A0A0A0U6W1 (Envelope protein) in Mus musculus

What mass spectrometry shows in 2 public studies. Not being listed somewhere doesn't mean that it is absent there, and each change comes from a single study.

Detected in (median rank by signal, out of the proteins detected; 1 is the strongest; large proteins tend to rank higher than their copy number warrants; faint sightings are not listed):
* blood progenitor cells  no. 3700 of 8300 (1 study)
* posterior presomitic mesoderm  no. 4300 of 7800 (1 study)
* somites  no. 4400 of 7800 (1 study)
* anterior presomitic mesoderm  no. 4400 of 7800 (1 study)